Title: Schizosaccharomyces pombe alg1 (Chitobiosyldiphosphodolichol beta-mannosyltransferase)

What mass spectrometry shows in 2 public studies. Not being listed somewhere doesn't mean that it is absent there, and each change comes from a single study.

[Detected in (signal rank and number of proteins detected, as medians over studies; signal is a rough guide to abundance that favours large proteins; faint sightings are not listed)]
cultured cells — no. 2400 of 3600 (1 study)

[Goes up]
fission yeast p41-nmt1:slp1 cells grown in EMM | thiamine (3 h, slp1 repression) vs no thiamine (3 h) | 2.8× (n=4)
fission yeast p41-nmt1:slp1 cells grown in EMM | thiamine (5 h, slp1 repression) vs 0 h | 5.4× (n=4)
fission yeast p41-nmt1:slp1 cells grown in EMM | thiamine (6 h, slp1 repression) vs 0 h | 2.7× (n=4)